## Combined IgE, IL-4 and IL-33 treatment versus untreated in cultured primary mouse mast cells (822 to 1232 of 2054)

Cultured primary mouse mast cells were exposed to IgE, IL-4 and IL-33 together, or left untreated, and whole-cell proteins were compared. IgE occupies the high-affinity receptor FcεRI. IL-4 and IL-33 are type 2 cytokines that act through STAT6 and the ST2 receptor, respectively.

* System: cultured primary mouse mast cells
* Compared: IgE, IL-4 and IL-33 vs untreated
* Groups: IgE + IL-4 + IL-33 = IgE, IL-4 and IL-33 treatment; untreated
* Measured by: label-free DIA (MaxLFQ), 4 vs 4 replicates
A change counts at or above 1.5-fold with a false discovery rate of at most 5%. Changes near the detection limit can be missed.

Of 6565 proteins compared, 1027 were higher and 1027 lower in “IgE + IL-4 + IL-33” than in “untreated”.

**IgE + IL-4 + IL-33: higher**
symbol	fold
Hace1	2x
Rpl14	2x
Avil	2x
Far1	2x
Arhgap12	2x
Grap2	2x
Actr3b	2x
Rps20	2x
Eef1g	2x
Emc2	2x
Cldnd1	2x
Pofut2	2x
Ap2a1	2x
Mvb12a	2x
Abhd12	2x
Abcc4	1.9x
Mroh1	1.9x
Dhrs1	1.9x
Golph3	1.9x
Mvp	1.9x
Golga7	1.9x
Gla	1.9x
P4hb	1.9x
St3gal4	1.9x
Map1lc3b	1.9x
Acsl1	1.9x
Bmpr2	1.9x
Wdr77	1.9x
Anpep	1.9x
Timm8b	1.9x
Acot7	1.9x
Rpl26	1.9x
Wdr1	1.9x
Bpnt2	1.9x
Abhd17a	1.9x
Vps29	1.9x
Rpl22	1.9x
Aga	1.9x
Tmem165	1.9x
Erp29	1.9x
Lgalsl	1.9x
Itch	1.9x
Gpr107	1.9x
Irf5	1.9x
Raph1	1.9x
Cox6b1	1.9x
Tmem63b	1.9x
Pctp	1.9x
Sars1	1.9x
Cds2	1.9x
Hspa8	1.9x
Chchd3	1.9x
Dnajc3	1.9x
Atp1a1	1.9x
Pilra	1.9x
Rps12	1.9x
Pebp1	1.9x
Mrgprb2	1.9x
Ift20	1.9x
Rnf19b	1.9x
Irgq	1.9x
Csf2rb2	1.9x
Plxna2	1.9x
Hprt1	1.9x
Nap1l4	1.9x
Cln5	1.9x
Grb2	1.9x
Hspa1l	1.9x
Eif4a2	1.9x
Tmed3	1.9x
Hyou1	1.9x
Atp1b3	1.9x
Cd55	1.9x
H2-DMb1	1.9x
Tstd3	1.9x
Sema4b	1.9x
Lss	1.9x
Psma3	1.9x
Rpl23	1.9x
Scamp3	1.9x
Tmem273	1.9x
Ywhah	1.9x
H2-K1	1.9x
Tmem104	1.9x
Itpr3	1.9x
Pgls	1.9x
Maob	1.9x
Galnt1	1.9x
Fosb	1.9x
Wdr41	1.9x
Ranbp1	1.9x
Castor1	1.9x
Snx17	1.9x
Vps26c	1.9x
Wdfy1	1.9x
Papss2	1.9x
Sephs1	1.9x
Vps26a	1.9x
Tor1b	1.9x
S100a13	1.9x
Ulbp1	1.9x
Arl4c	1.9x
Rhob	1.9x
Cyb5a	1.9x
Fabp5	1.9x
Clcn6	1.9x
Nedd4	1.9x
Nfkb2	1.9x
Slc6a6	1.9x
Bzw2	1.9x
Slc7a1	1.9x
Gorasp2	1.9x
Ube2k	1.8x
Gsk3b	1.8x
Emc1	1.8x
Atp2a2	1.8x
Cdc34	1.8x
Ncf4	1.8x
Isyna1	1.8x
Slc16a3	1.8x
Gpaa1	1.8x
Lman2	1.8x
Rpn2	1.8x
Crkl	1.8x
Slc25a20	1.8x
Nenf	1.8x
Cotl1	1.8x
Sec62	1.8x
Skap2	1.8x
Il2rg	1.8x
Lrrc57	1.8x
Fn1	1.8x
Hagh	1.8x
Rap1b	1.8x
Slc5a3	1.8x
Ctdspl	1.8x
Cmtm7	1.8x
Manba	1.8x
Naa10	1.8x
Ddost	1.8x
Rps15a	1.8x
Nsdhl	1.8x
Pik3c2a	1.8x
Ccdc28b	1.8x
Otulin	1.8x
Erap1	1.8x
Creg1	1.8x
Chsy1	1.8x
Fkbp7	1.8x
Jagn1	1.8x
Csf2rb	1.8x
Uprt	1.8x
Sbds	1.8x
Psmb6	1.8x
Lcmt1	1.8x
Pik3cd	1.8x
Eif4h	1.8x
Hsp90b1	1.8x
Ppp1r14b	1.8x
Tnip1	1.8x
Tarbp2	1.8x
Arfgap1	1.8x
Prkar1a	1.8x
Traf2	1.8x
Rpe	1.8x
Prxl2a	1.8x
Cox4i1	1.8x
Coa3	1.8x
Dpp7	1.8x
Yipf4	1.8x
Gsk3a	1.8x
Hdhd2	1.8x
1700037H04Rik	1.8x
Cope	1.8x
Nqo1	1.8x
Ctnnb1	1.8x
Hras	1.8x
Tmed5	1.8x
Tubb4b	1.8x
Gapdh	1.8x
Il27ra	1.8x
Gyg1	1.8x
D17h6s53e	1.8x
Tm9sf2	1.8x
Ndufa5	1.8x
Cycs	1.8x
Comtd1	1.8x
Arpc4	1.8x
Gab2	1.8x
Cuedc1	1.8x
Dnase2	1.8x
Atp7a	1.8x
Tmem135	1.8x
Cd200r3	1.8x
Rgs19	1.8x
Vopp1	1.8x
Ap2s1	1.8x
Lmf2	1.8x
Ccdc50	1.8x
Glo1	1.8x
Ube2r2	1.8x
Mthfsd	1.8x
Tfrc	1.8x
Brwd1	1.8x
Npc2	1.8x

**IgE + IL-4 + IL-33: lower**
gene	fold
Foxj3	2x
Rbm45	2x
Papola	2x
Gmnn	2x
Sin3a	2x
Tdrd7	2x
Atxn3	2x
Baz2b	2x
Zfp951	2x
Fiz1	2x
Nkap	2x
Gigyf1	2x
Rrp36	2x
Cd59a	1.9x
Kif16b	1.9x
Tln2	1.9x
Utp20	1.9x
Map2k7	1.9x
Rfc5	1.9x
Cep55	1.9x
Baz1b	1.9x
Xpa	1.9x
Taf1	1.9x
Mrps34	1.9x
Gtf3c2	1.9x
Fmo5	1.9x
Plp2	1.9x
Mex3d	1.9x
Morc3	1.9x
Gnl3	1.9x
Slc44a2	1.9x
D030056L22Rik	1.9x
Zdhhc6	1.9x
Ndufb9	1.9x
Scrn2	1.9x
Pias4	1.9x
Rnaseh2b	1.9x
Pip4k2b	1.9x
Spc25	1.9x
Rsbn1	1.9x
Neo1	1.9x
Gemin8	1.9x
Rnaseh1	1.9x
Zkscan3	1.9x
Arid1b	1.9x
Ptma	1.9x
E2f3	1.9x
Cdca8	1.9x
Mrps12	1.9x
Ambra1	1.9x
Clec16a	1.9x
Exosc2	1.9x
Foxo1	1.9x
Alg13	1.9x
Trim33	1.9x
Taf6	1.9x
Rrp8	1.9x
Acad8	1.9x
Rnmt	1.9x
Phip	1.9x
Isg20l2	1.9x
Nin	1.9x
Kdm2a	1.9x
Hat1	1.9x
Mtfr2	1.9x
Gstt3	1.9x
H3f3a	1.9x
Riok2	1.9x
Vamp5	1.9x
Nop9	1.9x
Ep300	1.9x
Znf655	1.9x
Ldlrap1	1.9x
Rbp1	1.9x
Sipa1l1	1.9x
Stag2	1.9x
Map3k3	1.9x
Dlgap5	1.9x
Gins4	1.9x
Tmsb10	1.9x
Znf592	1.9x
Ncaph2	1.9x
Cenpv	1.9x
Ddx56	1.9x
Clspn	1.9x
Gask1b	1.9x
Pml	1.9x
1700017B05Rik	1.9x
Smarcad1	1.9x
Foxj2	1.9x
Tnrc18	1.9x
Champ1	1.9x
Iqgap2	1.9x
Crybg3	1.9x
Cep135	1.9x
Palm	1.9x
Tk1	1.9x
Cwf19l2	1.9x
Ncaph	1.9x
Brd9	1.9x
Plekhg3	1.9x
Wdr46	1.9x
Prim1	1.9x
Rreb1	1.9x
Pnisr	1.9x
Oxsm	1.9x
Cytip	1.9x
Mysm1	1.8x
Cdc73	1.8x
Cuedc2	1.8x
Rngtt	1.8x
Crebbp	1.8x
Eno3	1.8x
Gpatch2	1.8x
Ercc5	1.8x
Pola2	1.8x
Dnajc9	1.8x
Ddx19b	1.8x
Magoh/Magohb	1.8x
Cdc42se1	1.8x
D8Ertd738e	1.8x
Ints4	1.8x
Zbtb1	1.8x
Tdp1	1.8x
Gle1	1.8x
Tiam2	1.8x
Rnf167	1.8x
Nle1	1.8x
Smc2	1.8x
Cflar	1.8x
Srcap	1.8x
Odf2	1.8x
Sfxn2	1.8x
Suclg2	1.8x
Pphln1	1.8x
Pdk3	1.8x
Suds3	1.8x
Gpn1	1.8x
Kmt2d	1.8x
Kif14	1.8x
Cebpz	1.8x
Shcbp1	1.8x
Ezh2	1.8x
Usp32	1.8x
Ubr2	1.8x
Amfr	1.8x
Ccdc8	1.8x
Chkb	1.8x
Gtf2h1	1.8x
Mgrn1	1.8x
Fli1	1.8x
Ankrd12	1.8x
Phgdh	1.8x
Pag1	1.8x
Phf6	1.8x
Fam32a	1.8x
Rbm25	1.8x
Smarca4	1.8x
Cpsf4	1.8x
Gas7	1.8x
Wdr4	1.8x
Fuom	1.8x
H1-1	1.8x
Bcl9l	1.8x
Senp3	1.8x
Nkrf	1.8x
Gpalpp1	1.8x
Ahnak	1.8x
Stn1	1.8x
Dbr1	1.8x
Zbtb38	1.8x
Mtf2	1.8x
Lyst	1.8x
Dis3	1.8x
Golm2	1.8x
Polr3a	1.8x
Znf280c	1.8x
Gls	1.8x
Ccdc12	1.8x
Pds5a	1.8x
Rfx7	1.8x
Dck	1.8x
Znf219	1.8x
Crnkl1	1.8x
Gabpa	1.8x
Mprip	1.8x
Fbn1	1.8x
Macroh2a1	1.8x
Pak4	1.8x
Rps6ka4	1.8x
Sntb2	1.8x
Cep41	1.8x
Stmn1	1.8x
Ndufaf1	1.8x
Msh6	1.8x
Pold1	1.8x
Bdp1	1.8x
Cdca3	1.8x
Map1a	1.8x
Chd3	1.8x
Atad2b	1.8x
Tipin	1.8x
Hnrnph3	1.8x
Wdr43	1.8x
Trim14	1.8x
Cdk5rap2	1.8x